Mycobacterium tuberculosis bglS Probable beta-glucosidase BglS (Gentiobiase) (Cellobiase) (Beta-D-glucoside glucohydrolase)

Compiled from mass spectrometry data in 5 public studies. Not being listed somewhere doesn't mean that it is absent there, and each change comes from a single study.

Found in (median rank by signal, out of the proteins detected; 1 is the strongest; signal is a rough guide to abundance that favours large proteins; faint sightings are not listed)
* cultured cells; no. 1100 of 2500 (3 studies, 860 to 1500)

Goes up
* zinc-limited vs zinc-replete medium [Mycobacterium tuberculosis H37Rv cultures in Sauton's medium]: quantified only in Zn limited (n=3)
* corramycin (0.125x MIC, 5 d) vs DMSO [Mycobacterium tuberculosis H37Ra cells grown in 7H9 medium with OADC]: 2.9x (n=4)